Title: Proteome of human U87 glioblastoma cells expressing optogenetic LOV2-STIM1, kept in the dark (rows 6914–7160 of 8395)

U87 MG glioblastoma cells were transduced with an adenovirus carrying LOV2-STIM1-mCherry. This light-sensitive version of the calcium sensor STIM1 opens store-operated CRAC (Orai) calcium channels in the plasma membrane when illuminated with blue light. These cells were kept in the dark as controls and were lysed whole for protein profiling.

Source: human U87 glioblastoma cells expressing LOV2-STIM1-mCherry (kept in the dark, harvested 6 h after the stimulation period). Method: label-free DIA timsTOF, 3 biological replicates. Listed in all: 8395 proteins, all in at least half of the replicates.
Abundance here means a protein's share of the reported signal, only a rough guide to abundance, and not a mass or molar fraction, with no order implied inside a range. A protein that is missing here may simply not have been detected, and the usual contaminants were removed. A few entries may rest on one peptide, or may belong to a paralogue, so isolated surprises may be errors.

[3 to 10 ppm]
(Lyso)-N-acylphosphatidylethanolamine lipase (ABHD4) [Q8TB40]; Ankyrin repeat- and BTB/POZ domain-containing protein 3 (ABTB3) [A6QL63]; Actin maturation protease (ACTMAP) [Q5BKX5]; Cytosolic carboxypeptidase 1 (AGTPBP1) [Q9UPW5]; 2-aminomuconic semialdehyde dehydrogenase (ALDH8A1) [Q9H2A2]; Angiomotin-like protein 2 (AMOTL2) [Q9Y2J4]; AP-3 complex subunit sigma-2 (AP3S2) [P59780]; Rho guanine nucleotide exchange factor 11 (ARHGEF11) [O15085]; ADP-ribosylation factor-like protein 13B (ARL13B) [Q3SXY8]; Arylsulfatase D (ARSD) [P51689]; B9 domain-containing protein 1 (B9D1) [Q9UPM9]; Beta-secretase 1 (BACE1) [P56817]; Bcl-2 homologous antagonist/killer (BAK1) [Q16611].
Serine/threonine-protein kinase B-raf (BRAF) [P15056]; Biotinidase (BTD) [P43251]; Protein C19orf12 (C19orf12) [Q9NSK7]; Uncharacterized protein C1orf21 (C1orf21) [Q9H246]; UPF0690 protein C1orf52 (C1orf52) [Q8N6N3]; Uncharacterized protein C1orf94 (C1orf94) [Q6P1W5]; UPF0461 protein C5orf24 (C5orf24) [Q7Z6I8]; Caspase activity and apoptosis inhibitor 1 (CAAP1) [Q9H8G2]; CDK5 and ABL1 enzyme substrate 2 (CABLES2) [Q9BTV7]; Caveolin-2 (CAV2) [P51636]; Coiled-coil domain-containing protein 126 (CCDC126) [Q96EE4]; Centrosomal protein CCDC61 (CCDC61) [Q9Y6R9]; G2/mitotic-specific cyclin-B2 (CCNB2) [O95067].
C-C chemokine receptor type 1 (CCR1) [P32246]; M-phase inducer phosphatase 3 (CDC25C) [P30307]; Cdc42 effector protein 2 (CDC42EP2) [O14613]; Cdc42 effector protein 3 (CDC42EP3) [Q9UKI2]; Cyclin-dependent kinase 19 (CDK19) [Q9BWU1]; Centrosomal AT-AC splicing factor (CENATAC) [Q86UT8]; Centromere protein H (CENPH) [Q9H3R5]; Centromere protein T (CENPT) [Q96BT3]; Centromere protein X (CENPX) [A8MT69]; Centrosomal protein of 112 kDa (CEP112) [Q8N8E3]; Centrosomal protein of 131 kDa (CEP131) [Q9UPN4]; Centrosomal protein of 76 kDa (CEP76) [Q8TAP6]; Cilia- and flagella-associated protein 418 (CFAP418) [Q96NL8].
Coronin-1A (CORO1A) [P31146]; CREB-binding protein (CREBBP) [Q92793]; Phospholipase DDHD1 (DDHD1) [Q8NEL9]; Probable ATP-dependent RNA helicase DDX60-like (DDX60L) [Q5H9U9]; Differentially expressed in FDCP 8 homolog (DEF8) [Q6ZN54]; DENN domain-containing protein 2A (DENND2A) [Q9ULE3]; DnaJ homolog subfamily C member 14 (DNAJC14) [Q6Y2X3]; DnaJ homolog subfamily C member 18 (DNAJC18) [Q9H819]; DnaJ homolog subfamily C member 25 (DNAJC25) [Q9H1X3]; Dolichol kinase (DOLK) [Q9UPQ8]; Dual specificity protein phosphatase 14 (DUSP14) [O95147]; Transcription factor E2F6 (E2F6) [O75461]; Erythroid differentiation-related factor 1 (EDRF1) [Q3B7T1].
Protein-lysine N-methyltransferase EEF2KMT (EEF2KMT) [Q96G04]; Eukaryotic translation initiation factor 1b (EIF1B) [O60739]; Eukaryotic translation initiation factor 5A-2 (EIF5A2) [Q9GZV4]; Ectonucleoside triphosphate diphosphohydrolase 6 (ENTPD6) [O75354]; Endosome-associated-trafficking regulator 1 (ENTR1) [Q96C92]; Protein EOLA1 (EOLA1) [Q8TE69]; Enhancer of polycomb homolog 1 (EPC1) [Q9H2F5]; Electron transfer flavoprotein regulatory factor 1 (ETFRF1) [Q6IPR1]; Protein C-ets-1 (ETS1) [P14921]; ETS translocation variant 3 (ETV3) [P41162]; Tissue factor (F3) [P13726]; Protein FAM193A (FAM193A) [P78312]; Protein FAM76A (FAM76A) [Q8TAV0].
Fanconi anemia group A protein (FANCA) [O15360]; Fatty acyl-CoA reductase 2 (FAR2) [Q96K12]; Fibrillin-2 (FBN2) [P35556]; F-box only protein 44 (FBXO44) [Q9H4M3]; F-box/WD repeat-containing protein 8 (FBXW8) [Q8N3Y1]; L-fucose kinase (FCSK) [Q8N0W3]; Tyrosine-protein kinase Fer (FER) [P16591]; FYVE, RhoGEF and PH domain-containing protein 1 (FGD1) [P98174]; Fidgetin-like protein 1 (FIGNL1) [Q6PIW4]; Fos-related antigen 2 (FOSL2) [P15408]; Forkhead box protein G1 (FOXG1) [P55316]; Gamma-aminobutyric acid receptor-associated protein-like 1 (GABARAPL1) [Q9H0R8]; GAS2-like protein 1 (GAS2L1) [Q99501].
Zinc finger protein GLI2 (GLI2) [P10070]; Glutamine synthetase (GLUL) [P15104]; Glucocorticoid modulatory element-binding protein 2 (GMEB2) [Q9UKD1]; G-protein-signaling modulator 1 (GPSM1) [Q86YR5]; Glutathione S-transferase theta-2 (GSTT2) [P0CG29]; Probable E3 ubiquitin-protein ligase HECTD4 (HECTD4) [Q9Y4D8]; Probable E3 ubiquitin-protein ligase HERC3 (HERC3) [Q15034]; Hypoxia-inducible factor 1-alpha (HIF1A) [Q16665]; Putative heat shock protein HSP 90-alpha A4 (HSP90AA4P) [Q58FG1]; Intraflagellar transport protein 122 homolog (IFT122) [Q9HBG6]; Intraflagellar transport protein 56 (IFT56) [A0AVF1]; Intraflagellar transport protein 57 homolog (IFT57) [Q9NWB7]; Intraflagellar transport protein 81 homolog (IFT81) [Q8WYA0].
Insulin-like growth factor-binding protein 3 (IGFBP3) [P17936]; Interleukin-17 receptor A (IL17RA) [Q96F46]; Inhibitor of growth protein 1 (ING1) [Q9UK53]; Interleukin-1 receptor-associated kinase 4 (IRAK4) [Q9NWZ3]; Integrin alpha-7 (ITGA7) [Q13683]; Integral membrane protein 2B (ITM2B) [Q9Y287]; Protein Jade-1 (JADE1) [Q6IE81]; BTB/POZ domain-containing protein KCTD3 (KCTD3) [Q9Y597]; Lysine-specific demethylase 4B (KDM4B) [O94953]; Kinesin light chain 4 (KLC4) [Q9NSK0]; Krueppel-like factor 10 (KLF10) [Q13118]; Krueppel-like factor 12 (KLF12) [Q9Y4X4]; Kelch domain-containing protein 2 (KLHDC2) [Q9Y2U9].
Kelch-like protein 42 (KLHL42) [Q9P2K6]; Keratin, type I cytoskeletal 18 (KRT18) [P05783]; Leukemia inhibitory factor (LIF) [P15018]; Leucine-rich repeat-containing protein 42 (LRRC42) [Q9Y546]; Tyrosine-protein kinase Lyn (LYN) [P07948]; Lysozyme C (LYZ) [P61626]; Membrane-associated guanylate kinase, WW and PDZ domain-containing protein 1 (MAGI1) [Q96QZ7]; Epididymis-specific alpha-mannosidase (MAN2B2) [Q9Y2E5]; Mitogen-activated protein kinase kinase kinase 2 (MAP3K2) [Q9Y2U5]; Mitogen-activated protein kinase kinase kinase kinase 3 (MAP4K3) [Q8IVH8]; Mitogen-activated protein kinase 7 (MAPK7) [Q13164]; Protein MCM10 homolog (MCM10) [Q7L590]; Mucolipin-1 (MCOLN1) [Q9GZU1].
Mediator of RNA polymerase II transcription subunit 19 (MED19) [A0JLT2]; Mediator of RNA polymerase II transcription subunit 7 (MED7) [O43513]; Multiple epidermal growth factor-like domains protein 9 (MEGF9) [Q9H1U4]; Malignant fibrous histiocytoma-amplified sequence 1 (MFHAS1) [Q9Y4C4]; Mid1-interacting protein 1 (MID1IP1) [Q9NPA3]; MIF4G domain-containing protein (MIF4GD) [A9UHW6]; Tectonic-like complex member MKS1 (MKS1) [Q9NXB0]; NEDD4-binding protein 1 (N4BP1) [O75113]; Nuclear receptor coactivator 2 (NCOA2) [Q15596]; NEDD4 family-interacting protein 1 (NDFIP1) [Q9BT67]; Norrin (NDP) [Q00604]; NADH dehydrogenase [ubiquinone] flavoprotein 3, mitochondrial (NDUFV3) [P56181]; Neuropilin and tolloid-like protein 2 (NETO2) [Q8NC67].
NF-kappa-B-activating protein (NKAP) [Q8N5F7]; Uncharacterized protein NKAPD1 (NKAPD1) [Q6ZUT1]; NmrA-like family domain-containing protein 1 (NMRAL1) [Q9HBL8]; Neurogenic locus notch homolog protein 3 (NOTCH3) [Q9UM47]; Nuclear receptor-binding protein 2 (NRBP2) [Q9NSY0]; Nuclear receptor-interacting protein 1 (NRIP1) [P48552]; Obscurin-like protein 1 (OBSL1) [O75147]; Centriole and centriolar satellite protein OFD1 (OFD1) [O75665]; Metalloendopeptidase OMA1, mitochondrial (OMA1) [Q96E52]; Olfactory receptor 4K3 (OR4K3) [Q96R72]; Prolyl 3-hydroxylase 2 (P3H2) [Q8IVL5]; PPP2R1A-PPP2R2A-interacting phosphatase regulator 1 (PABIR1) [Q96E09]; Pantothenate kinase 2, mitochondrial (PANK2) [Q9BZ23].
Membrane progestin receptor gamma (PAQR5) [Q9NXK6]; Phenazine biosynthesis-like domain-containing protein (PBLD) [P30039]; Phosducin-like protein (PDCL) [Q13371]; Plasmanylethanolamine desaturase 1 (PEDS1) [A5PLL7]; Peroxisome biogenesis factor 10 (PEX10) [O60683]; Profilin-3 (PFN3) [P60673]; Polyhomeotic-like protein 3 (PHC3) [Q8NDX5]; E3 ubiquitin-protein ligase Praja-2 (PJA2) [O43164]; cAMP-dependent protein kinase inhibitor gamma (PKIG) [Q9Y2B9]; Phospholipase B-like 1 (PLBD1) [Q6P4A8]; Podocan (PODN) [Q7Z5L7]; Protein O-mannosyl-transferase 1 (POMT1) [Q9Y6A1]; POTE ankyrin domain family member I (POTEI) [P0CG38].
POU domain, class 2, transcription factor 2 (POU2F2) [P09086]; Tyrosine-protein phosphatase non-receptor type 13 (PTPN13) [Q12923]; Tyrosine-protein phosphatase non-receptor type 14 (PTPN14) [Q15678]; Receptor-type tyrosine-protein phosphatase-like N (PTPRN) [Q16849]; 2-phosphoxylose phosphatase 1 (PXYLP1) [Q8TE99]; Glutaminyl-peptide cyclotransferase (QPCT) [Q16769]; Ras-related protein Rab-44 (RAB44) [Q7Z6P3]; Ral GTPase-activating protein subunit alpha-1 (RALGAPA1) [Q6GYQ0]; RNA-binding motif, single-stranded-interacting protein 2 (RBMS2) [Q15434]; DNA-binding protein RFXANK (RFXANK) [O14593]; Regulator of G-protein signaling 17 (RGS17) [Q9UGC6]; Chaperone Ric-8B (RIC8B) [Q9NVN3]; Serine/threonine-protein kinase RIO3 (RIOK3) [O14730].
Receptor-interacting serine/threonine-protein kinase 4 (RIPK4) [P57078]; E3 ubiquitin-protein ligase RNF26 (RNF26) [Q9BY78]; X-linked retinitis pigmentosa GTPase regulator (RPGR) [Q92834]; Ribonuclease P protein subunit p14 (RPP14) [O95059]; Pseudouridylate synthase RPUSD2 (RPUSD2) [Q8IZ73]; Retrotransposon Gag-like protein 8C (RTL8C) [A6ZKI3]; Rotatin (RTTN) [Q86VV8]; AP-4 complex accessory subunit RUSC1 (RUSC1) [Q9BVN2]; AP-4 complex accessory subunit RUSC2 (RUSC2) [Q8N2Y8]; Sphingomyelin synthase-related protein 1 (SAMD8) [Q96LT4]; Succinate dehydrogenase [ubiquinone] cytochrome b small subunit, mitochondrial (SDHD) [O14521]; Semaphorin-4F (SEMA4F) [O95754]; Sentrin-specific protease 5 (SENP5) [Q96HI0].
SUMO-interacting motif-containing protein 1 (SIMC1) [Q8NDZ2]; Monocarboxylate transporter 7 (SLC16A6) [O15403]; Organic anion transporter 7 (SLC22A9) [Q8IVM8]; Mitochondrial S-adenosylmethionine carrier protein (SLC25A26) [Q70HW3]; Mitochondrial basic amino acids transporter (SLC25A29) [Q8N8R3]; Solute carrier family 35 member B1 (SLC35B1) [P78383]; Solute carrier family 35 member F2 (SLC35F2) [Q8IXU6]; Sodium-dependent neutral amino acid transporter B(0)AT2 (SLC6A15) [Q9H2J7]; Y+L amino acid transporter 2 (SLC7A6) [Q92536]; Single-strand selective monofunctional uracil DNA glycosylase (SMUG1) [Q53HV7]; snRNA-activating protein complex subunit 2 (SNAPC2) [Q13487]; Alpha-1-syntrophin (SNTA1) [Q13424]; Sorting nexin-25 (SNX25) [Q9H3E2].
Sterol regulatory element-binding protein 1 (SREBF1) [P36956]; StAR-related lipid transfer protein 13 (STARD13) [Q9Y3M8]; Stanniocalcin-1 (STC1) [P52823]; Serine/threonine-protein kinase 33 (STK33) [Q9BYT3]; Synaptotagmin-like protein 3 (SYTL3) [Q4VX76]; Transcription initiation factor TFIID subunit 13 (TAF13) [Q15543]; TATA box-binding protein-associated factor RNA polymerase I subunit C (TAF1C) [Q15572]; Deoxyribonuclease TATDN3 (TATDN3) [Q17R31]; TBC1 domain family member 8B (TBC1D8B) [Q0IIM8]; TATA-box-binding protein (TBP) [P20226]; Telomeric repeat-binding factor 1 (TERF1) [P54274]; Mitochondrial import inner membrane translocase subunit Tim17-B (TIMM17B) [O60830]; Tolloid-like protein 2 (TLL2) [Q9Y6L7].
Transmembrane and coiled-coil domains protein 1 (TMCC1) [O94876]; Transmembrane protein 181 (TMEM181) [Q9P2C4]; Mitochondrial import receptor subunit TOM40B (TOMM40L) [Q969M1]; TNF receptor-associated factor 2 (TRAF2) [Q12933]; TRAF-type zinc finger domain-containing protein 1 (TRAFD1) [O14545]; Trafficking kinesin-binding protein 1 (TRAK1) [Q9UPV9]; Trafficking protein particle complex subunit 10 (TRAPPC10) [P48553]; Transcriptional-regulating factor 1 (TRERF1) [Q96PN7]; E3 ubiquitin-protein ligase TRIM38 (TRIM38) [O00635]; Tetraspanin-14 (TSPAN14) [Q8NG11]; Tetratricopeptide repeat protein 14 (TTC14) [Q96N46]; Tetratricopeptide repeat protein 33 (TTC33) [Q6PID6]; Tubulin beta-4A chain (TUBB4A) [P04350].
Tubulin epsilon chain (TUBE1) [Q9UJT0]; Ubiquitin-conjugating enzyme E2 B (UBE2B) [P63146]; Serine/threonine-protein kinase ULK1 (ULK1) [O75385]; Regulator of nonsense transcripts 3A (UPF3A) [Q9H1J1]; Ubiquitin carboxyl-terminal hydrolase 25 (USP25) [Q9UHP3]; USP6 N-terminal-like protein (USP6NL) [Q92738]; Vasorin (VASN) [Q6EMK4]; Protein VCF1 (VCF1) [Q969W3]; Transcription cofactor vestigial-like protein 4 (VGLL4) [Q14135]; WASH complex subunit 2C (WASHC2C) [Q9Y4E1]; WD repeat-containing protein 19 (WDR19) [Q8NEZ3]; GATOR2 complex protein WDR59 (WDR59) [Q6PJI9]; WD repeat domain-containing protein 83 (WDR83) [Q9BRX9].
WD repeat domain phosphoinositide-interacting protein 1 (WIPI1) [Q5MNZ9]; WW domain-containing transcription regulator protein 1 (WWTR1) [Q9GZV5]; Probable splicing factor YJU2B (YJU2B) [P13994]; Zinc finger and BTB domain-containing protein 11 (ZBTB11) [O95625]; Zinc finger and BTB domain-containing protein 7A (ZBTB7A) [O95365]; Zinc finger CCHC domain-containing protein 2 (ZCCHC2) [Q9C0B9]; Zinc finger protein 131 (ZNF131) [P52739]; Zinc finger protein OZF (ZNF146) [Q15072]; Zinc finger protein 277 (ZNF277) [Q9NRM2]; Zinc finger protein 490 (ZNF490) [Q9ULM2]; Zinc finger protein 644 (ZNF644) [Q9H582]; Zinc finger protein 697 (ZNF697) [Q5TEC3]; E3 ubiquitin-protein ligase ZNRF1 (ZNRF1) [Q8ND25].